NCU08053, ADF-H domain-containing protein in Neurospora crassa

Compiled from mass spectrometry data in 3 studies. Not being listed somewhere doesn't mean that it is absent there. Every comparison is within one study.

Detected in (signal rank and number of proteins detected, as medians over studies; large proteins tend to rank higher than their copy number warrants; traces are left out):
• mycelium | rank 1400 of 3600 (1 study)
• cultured cells | rank 1400 of 3200 (2 studies, 1200 to 1500)
• conidia | rank 1900 of 3600 (1 study)